## cdap-2 (SH3 domain-containing protein), Caenorhabditis elegans

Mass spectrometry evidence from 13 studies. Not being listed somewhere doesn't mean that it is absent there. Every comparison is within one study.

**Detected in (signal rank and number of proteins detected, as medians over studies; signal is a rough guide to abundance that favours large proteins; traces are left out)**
• whole organism  #1600 of 4500 (5 studies, 1300 to 1800)
• embryo  #1200 of 1900 (1 study)
• whole animal  #2200 of 4700 (4 studies, 970 to 2400)
• whole body  #1900 of 3500 (2 studies, 840 to 3000)

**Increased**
• whole day 5 adult Caenorhabditis elegans worms | rpn-6 RNAi vs empty vector RNAi | quantified only in rpn-6 RNAi (n=3)